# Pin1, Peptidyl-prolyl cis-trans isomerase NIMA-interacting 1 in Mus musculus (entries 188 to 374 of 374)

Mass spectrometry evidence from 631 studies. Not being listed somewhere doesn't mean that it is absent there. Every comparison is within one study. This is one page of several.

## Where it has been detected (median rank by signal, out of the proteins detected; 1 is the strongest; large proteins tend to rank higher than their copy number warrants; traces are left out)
• neural stem cells  no. 1700 of 4000 (3 studies, 570 to 2300)
• right atrium  no. 2000 of 5500 (2 studies, 1900 to 2000)
• heart  no. 1700 of 4100 (25 studies, middle half 1400 to 2000)
• CLU177 cells  no. 1700 of 4100 (1 study)
• hepatocytes  no. 2000 of 5800 (2 studies, 860 to 3200)
• right ventricle  no. 1900 of 4800 (4 studies, 1300 to 2200)
• C2C12 myotubes  no. 2000 of 5300 (2 studies, 260 to 3600)
• extensor digitorum longus muscle  no. 1600 of 3400 (2 studies, 1100 to 2000)
• cortical neurons (Mus musculus with West Nile virus)  no. 1900 of 4800 (1 study)
• lung  no. 2100 of 5800 (17 studies, middle half 1900 to 2400)
• paw skin  no. 2300 of 6900 (2 studies, 2100 to 2400)
• left ventricle  no. 1900 of 4700 (6 studies, 770 to 2700)
• skin fibroblasts  no. 2000 of 5400 (1 study)
• medial prefrontal cortex  no. 1400 of 2400 (1 study)
• heart left ventricle  no. 1700 of 3500 (4 studies, 1500 to 2700)
• back skin  no. 1700 of 3600 (1 study)
• forebrain excitatory neurons  no. 1900 of 4700 (1 study)
• activated splenocytes  no. 2000 of 5000 (1 study)
• primary hepatocytes  no. 2000 of 4900 (2 studies, 1500 to 2600)
• rectus femoris muscle  no. 1500 of 2700 (1 study)
• bone marrow-derived dendritic cells  no. 1600 of 3200 (1 study)
• forebrain  no. 2000 of 4700 (2 studies, 440 to 3500)
• bEnd.3 cells  no. 2100 of 5300 (2 studies, 1600 to 2600)
• osteoclasts  no. 1700 of 3400 (1 study)
• pancreas  no. 2500 of 7400 (2 studies, 2100 to 2900)
• lens fiber cells  no. 1400 of 2300 (1 study)
• embryo head  no. 2500 of 7400 (1 study)
• AML12 cells  no. 1900 of 4100 (3 studies, 1600 to 2000)
• muscle  no. 1800 of 3500 (2 studies, 1500 to 2100)
• kidney  no. 2300 of 5900 (15 studies, middle half 2100 to 2700)
• lung tumor  no. 2100 of 5000 (2 studies, 1200 to 3100)
• blood myeloid cells  no. 2400 of 6000 (1 study)
• fibroblasts  no. 2400 of 6400 (2 studies, 1600 to 3300)
• activated T cells  no. 1500 of 2300 (1 study)
• spinal cord stem cell cultures  no. 2200 of 4900 (1 study)
• aortic root  no. 1500 of 2400 (1 study)
• brain endothelial cells  no. 2300 of 5500 (3 studies, 1600 to 3100)
• small intestine  no. 2400 of 6000 (2 studies, 1600 to 3200)
• CD4+ T cells  no. 2600 of 7100 (7 studies, 940 to 3900)
• lung tumor-derived cells  no. 1400 of 2000 (1 study)
• forepaw  no. 1800 of 3500 (1 study)
• spleen T cells  no. 1800 of 3300 (1 study)
• macrophages  no. 2300 of 5500 (2 studies, 1400 to 3300)
• induced regulatory T cells  no. 2000 of 3800 (1 study)
• brown adipose tissue  no. 2300 of 5300 (6 studies, 1300 to 3000)
• blood plasma  no. 1600 of 2400 (1 study)
• preosteoclasts  no. 2500 of 5600 (1 study)
• lymph node T cells  no. 2800 of 7000 (1 study)
• tendon  no. 2000 of 3600 (1 study)
• superior mesenteric artery  no. 1700 of 2400 (1 study)
• ventral tegmental area  no. 1900 of 3200 (1 study)
• Th17 cells  no. 2300 of 4600 (2 studies, 1600 to 3000)
• Th2 cells  no. 2900 of 7100 (1 study)
• tenocytes  no. 2700 of 6200 (1 study)
• ML-1 cells  no. 2900 of 7000 (1 study)
• prostate  no. 1900 of 3100 (2 studies, 1800 to 2100)
• colon epithelial cells  no. 2900 of 6800 (3 studies, 930 to 4700)
• kidney glomerulus  no. 3300 of 8800 (1 study)
• peritoneal macrophages  no. 3000 of 6800 (1 study)
• liver-recruited macrophages  no. 2500 of 4600 (1 study)
• cecum  no. 2400 of 4200 (1 study)
• T-cell blasts  no. 2300 of 4100 (1 study)
• liver  no. 2800 of 5600 (50 studies, middle half 2300 to 3200)
• MII oocytes  no. 2700 of 5200 (3 studies, 1200 to 2900)
• small intestine epithelium  no. 2600 of 4900 (1 study)
• Paneth cells (Mus musculus with Salmonella enterica)  no. 2600 of 4600 (1 study)
• lung fibroblasts  no. 3200 of 7100 (1 study)
• splenic red pulp macrophages  no. 3000 of 6400 (1 study)
• cortical GFP-negative cells  no. 2600 of 4700 (1 study)
• Paneth cells  no. 2700 of 4600 (1 study)
• late 2-cell embryo  no. 2800 of 5200 (2 studies, 2500 to 3100)
• lung neutrophils  no. 2500 of 4000 (2 studies, 2300 to 2700)
• glomeruli  no. 3900 of 9700 (1 study)
• colon (Mus musculus with Citrobacter rodentium)  no. 2800 of 4700 (1 study)
• peritoneal exudate cells  no. 2800 of 4700 (1 study)
• spleen B cells  no. 3200 of 5900 (2 studies, 2200 to 4200)
• microglia  no. 3300 of 6100 (6 studies, 1500 to 5000)
• diaphragm  no. 3400 of 6100 (1 study)
• late 1-cell embryo  no. 3200 of 5200 (2 studies, 2900 to 3400)
• bone marrow monocytes  no. 2900 of 4200 (1 study)
• spinal cord macrophages  no. 4200 of 8400 (1 study)
• proximal colon  no. 3600 of 5900 (1 study)
• kidney tubules  no. 3600 of 6100 (2 studies, 3600 to 3700)
• distal colon  no. 3600 of 6000 (1 study)
• peritoneal mast cells  no. 3200 of 4700 (1 study)
• liver sinusoidal endothelial cells  no. 3800 of 6500 (1 study)
• ileum  no. 3800 of 6100 (1 study)
• intestinal epithelial cells  no. 4300 of 7300 (1 study)
• bone marrow inflammatory monocytes  no. 4600 of 6700 (1 study)

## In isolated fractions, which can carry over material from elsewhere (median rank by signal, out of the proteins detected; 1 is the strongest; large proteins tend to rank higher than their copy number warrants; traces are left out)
• RAW264.7 cells, phagosomes  no. 39 of 2800 (1 study)
• Engelbreth-Holm-Swarm sarcoma, extracellular matrix  no. 170 of 1600 (1 study)
• kidney, nuclear extract  no. 530 of 7200 (1 study)
• cerebral cortex, cytosol  no. 590 of 8200 (1 study)
• hippocampus, cytosol  no. 600 of 7800 (1 study)
• brain, peptide fraction (molecular weight cut-off filtrate)  no. 190 of 680 (1 study)
• lung, nuclear extract  no. 690 of 7400 (1 study)
• cerebral cortex, synaptosomes  no. 750 of 8100 (1 study)
• cortical neuron neurites, neurites  no. 560 of 4500 (1 study)
• MIN6 cells, culture medium  no. 300 of 1100 (1 study)
• brain, synaptoneurosomes  no. 620 of 4300 (1 study)
• liver, nuclear extract  no. 800 of 6500 (1 study)
• bone marrow, cytoplasm  no. 870 of 7300 (1 study)
• cortical neuron soma, soma  no. 790 of 5800 (1 study)
• striatum, synaptosomes  no. 960 of 7800 (1 study)
• embryonic stem cells, nuclear extract  no. 630 of 3200 (2 studies, 520 to 740)
• embryonic stem cells, chromatin  no. 800 of 3500 (3 studies, 500 to 810)
• C2C12 cells, cytoplasm  no. 1100 of 6900 (1 study)
• embryonic stem cells, nucleus  no. 890 of 4200 (3 studies, 500 to 1000)
• cancer-associated fibroblasts, culture medium  no. 820 of 3400 (1 study)
• embryonic stem cells, cytosol  no. 850 of 3300 (1 study)
• inferior colliculus, synaptosome-enriched P2 fraction  no. 1000 of 4700 (1 study)
• cerebral cortex, synaptoneurosomes  no. 1400 of 8600 (1 study)
• hippocampus, synaptosomes  no. 1200 of 6600 (2 studies, 920 to 1500)
• frontal cortex, synaptosomes  no. 880 of 3100 (1 study)
• early differentiated embryonic stem cells, chromatin  no. 1000 of 4200 (1 study)
• hippocampus, P2 membrane fraction  no. 860 of 2900 (1 study)
• synaptosomes  no. 880 of 3000 (1 study)
• retina outer nuclear layer, outer nuclear layer  no. 920 of 3200 (1 study)
• brain and spinal cord, myelin  no. 1200 of 4400 (1 study)
• brain microvessels, microvascular fragments  no. 1800 of 9100 (1 study)
• bone marrow neutrophils, neutrophil extracellular traps  no. 1400 of 4600 (1 study)
• gonadal white adipocytes, culture medium  no. 1700 of 6900 (1 study)
• mesothelial cells, membranes  no. 1700 of 6000 (1 study)

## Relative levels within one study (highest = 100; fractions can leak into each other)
• thymus 100, spleen 62, kidney 23, lung 21
• blastocyst 100, 8-cell embryo 38, late 2-cell embryo 38, 4-cell embryo 36, down to morula 30
• skeletal muscle 100, muscle-tendon junction 90, tendon 31
• BV-2 cells 100, cultured microglia 63, microglia 14
• brain 100, liver 45, kidney 42
• brain 100, heart 61, skeletal muscle 50, kidney 42, down to small intestine 15
• sciatic nerve 100, dorsal spinal cord 93, paw skin 39, dorsal root ganglion 39
• fractions of neural stem cells: cytosol 100, whole 47, nucleus 10
• fractions of 4T1 cells: small extracellular vesicles 100, blebbisomes 87, large extracellular vesicles 52, motile vesicles 16, down to 2800 g pellet 14

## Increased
• CD19+ B cells sorted from lymph nodes of adult C57BL/6 mice | LPS and IL-4 (24 h) vs naive | 1.6x (n=3)
• B cells purified from lymph nodes of adult C57BL/6 mice | anti-CD40 + IL-4 (40 h) vs naive | 1.5x (n=3)
• B cells purified from lymph nodes of adult C57BL/6 mice | anti-IgM (40 h) vs naive | 1.7x (n=3)
• B cells purified from lymph nodes of adult C57BL/6 mice | anti-IgM + anti-CD40 (40 h) vs naive | 1.9x (n=3)
• B cells purified from lymph nodes of adult C57BL/6 mice | anti-IgM + anti-CD40 + IL-4 (40 h) vs naive | 2x (n=3)
• B cells purified from lymph nodes of adult C57BL/6 mice | anti-IgM + IL-4 (40 h) vs naive | 1.8x (n=3)
• primary CD4+ T cells from mice transduced with an empty vector | CD3/CD28 activation for 48 h vs non-stimulated, empty vector | 1.6x (n=4)
• CD8+ T cells from wild-type mice | CD3/CD28 stimulation for 48 h vs not stimulated, Foxk1 knockout | 2.1x (n=4)
• cytoplasmic fraction of livers from 3-month-old C57BL/6 mice | hepatocyte-specific Atg7 knockout vs control | 2x
• cytoplasmic fraction of livers from 3-month-old C57BL/6 mice | hepatocyte Atg7 knockout with p62 S351A vs control | 1.6x
• quiescent primary lung fibroblasts from mice, grown to confluence in culture | 32 °C vs 37 °C, both in 350 mOsm/l medium | 2.2x (n=2)
• cultured primary mouse mast cells | IL-4 and IL-33 vs untreated | 1.7x (n=4)
• oocytes isolated from mouse ovaries | postnatal day 15 vs day 10 | 1.5x (n=6)
• right ventricle of adult mice | chronic hypoxia vs standard chow diet (normoxia) | 1.7x (n=4)
• back skin of mice | old vs young | 3.3x (n=4)

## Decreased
• single pre-implantation mouse embryos | mTOR inhibitor (5 days) vs normal E4.5 | 1.7x (n=4)
• C2C12 mouse myotubes | sorafenib vs DMSO | 1.5x (n=3)
• EpCAM+ colonic epithelial cells sorted from distal colon of C57BL/6 mice | wild-type C. rodentium-attached cells (6 dpi) vs uninfected | 1.8x (n=3)
• EpCAM+ colonic epithelial cells sorted from distal colon of C57BL/6 mice | CRM12 C. rodentium-attached cells (6 dpi) vs uninfected | 1.9x (n=3)
• EpCAM+ colonic epithelial cells sorted from distal colon of C57BL/6 mice | C. rodentium-attached vs non-attached cells, wild-type infection at 6 dpi | 1.7x (n=3)
• EpCAM+ colonic epithelial cells sorted from distal colon of C57BL/6 mice | C. rodentium-attached vs non-attached cells, CRM12 infection at 6 dpi | 1.8x (n=3)
• mouse embryonic fibroblasts and early iPSC colonies during reprogramming with Yamanaka factors | CYLD-deficient vs wild-type, day 3 of reprogramming | 1.9x (n=3)
• mouse embryonic fibroblasts and early iPSC colonies during reprogramming with Yamanaka factors | CYLD-deficient vs wild-type, day 4 of reprogramming | 2.1x (n=3)
• neutrophils differentiated from mouse Hoxb8 cells for 4 days vs mouse Hoxb8 cell-derived progenitors, before differentiation | day 4 neutrophils vs day 0 progenitors, control cells | 4.5x (n=3)
• mini-gut organoids grown from mouse Lgr5+ intestinal stem cells in Matrigel | differentiated enterocyte-like state (Wnt inhibition with IWP-2) vs crypt-like state (Wnt stimulation with CHIR99021) | 1.8x (n=3)
• mini-gut organoids grown in Matrigel from mouse Lgr5+ intestinal stem cells | differentiated (Wnt inhibition, IWP-2) vs crypt-like (Wnt stimulation, CHIR99021) | 1.7x (n=3)
• mouse NIH/3T3 fibroblasts | cycloheximide vs control | 2x (n=4)
• oocytes isolated from mouse ovaries | postnatal day 5 vs day 2 | 2.5x (n=6)
• primary hepatocytes isolated from liver of adult male C57BL/6NTac mice and 2D-cultured vs liver of adult male C57BL/6NTac mice | 24 h 2D culture of primary hepatocytes vs whole liver | 2.6x (n=8)
• serum-free conditioned medium of mouse RAW264.7 macrophage cells | DMXAA (4 h) vs DMSO | 3x (n=3)
• phagosomes isolated from RAW264.7 mouse macrophages | IFN-γ activation vs resting | 1.9x (n=3)
• visual cortex of adult mice | miR-29a LNA antagomir vs scrambled LNA, group S | 1.5x (n=4)

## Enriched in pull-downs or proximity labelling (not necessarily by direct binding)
• immunoprecipitates from the cytoplasmic fraction of mouse B16 melanoma cells | anti-EZH2 pull-down vs IgG control | quantified only in EZH2 IP (n=3)
• anti-GR ChIP pull-downs from mouse embryonic fibroblasts | anti-GR pull-down vs IgG pull-down, in wild-type cells | quantified only in wild-type GR (n=3)
• anti-FLAG pull-downs from crosslinked chromatin of mouse embryonic stem cells | Morc3-3xFLAG pull-down vs untagged control pull-down | quantified only in Morc3-FLAG (n=3)
• anti-FLAG pull-downs from crosslinked chromatin of mouse embryonic stem cells | wild-type Morc3-3xFLAG rescue pull-down vs untagged control pull-down | quantified only in Morc3 wt rescue (n=3)
• ChIP pull-downs of crosslinked chromatin from mouse R1E embryonic stem cells | TRF2 ChIP vs IgG ChIP | 2.1x (n=4)
• RIME antibody pull-downs from mouse Neuro-2a cells | anti-ARGLU1 pull-down vs IgG, both dexamethasone-treated | 2.1x (n=2)
• streptavidin pull-downs from ventral midbrain of adult mice with APEX2 expressed in dopaminergic neurons | APEX2 labeling vs APEX2-negative control | quantified only in VM APEX2 (n=4)

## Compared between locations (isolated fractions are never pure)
• extracellular vesicles from mouse 4T1 breast cancer cells | MoVes vs small EVs | 5x lower (n=3)
• extracellular vesicles from mouse 4T1 breast cancer cells | MoVes vs large EVs | 3.7x lower (n=3)
• Mus musculus | brain capillary fraction vs whole brain lysate | 4.8x lower (n=4)
• Mus musculus | isolated brain endothelial cells vs full brain tissue | 3.3x lower (n=4)
• Mus musculus | GFP-positive interneurons vs GFP-negative cells, both sham | 1.7x higher (n=6)
• Mus musculus | dorsal spinal cord vs dorsal root ganglia | 2.2x higher (n=6)
• Mus musculus | kidney vs brain | 2.4x lower (n=2)
• Mus musculus nuclear extract | kidney vs liver, ZT4 | 1.7x higher (n=3)
• Mus musculus nuclear extract | kidney vs liver, ZT7 | 1.7x higher (n=3)
• Mus musculus | liver vs brain | 2.3x lower (n=2)
• mouse neural stem cells | nucleus vs whole cell input | 4.6x lower (n=4)
• mouse neural stem cells | nucleus vs cytosol | 9.6x lower (n=4)
• Mus musculus | outer nuclear layer vs photoreceptor segments, in control mice | 1.7x higher (n=6)
• Mus musculus T-cell blasts | TIS vs parental cell lysate | 2.2x lower (n=3)
• Mus musculus T-cell blasts | exosomes vs parental cell lysate | 3.4x lower (n=3)
• soleus muscle of mice, dissected into parts | tendon vs central muscle | 2.8x lower (n=4)